# ribH, 6,7-dimethyl-8-ribityllumazine synthase in Streptomyces coelicolor

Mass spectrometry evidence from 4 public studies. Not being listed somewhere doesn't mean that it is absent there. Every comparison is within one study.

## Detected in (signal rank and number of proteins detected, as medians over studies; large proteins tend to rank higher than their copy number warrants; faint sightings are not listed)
• cultured cells — no. 420 of 1800 (3 studies, 360 to 790)

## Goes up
• 65 h vs 33 h after inoculation (after vs before phosphate depletion) — mycelium of Streptomyces coelicolor M1152 from batch fermentations — 1.5x (n=3)
• M1152 vs M145 at 33 h after inoculation — mycelium of Streptomyces coelicolor M1152 from batch fermentations vs mycelium of Streptomyces coelicolor M145 from batch fermentations — 1.9x (n=3)
• strain 2H1I vs wild type — Streptomyces coelicolor colonies grown on SFM agar — 1.7x (n=3)
• strain 8H1B vs wild type — Streptomyces coelicolor colonies grown on SFM agar — 2.5x (n=3)
• strain 9H1B vs wild type — Streptomyces coelicolor colonies grown on SFM agar — 3.4x (n=3)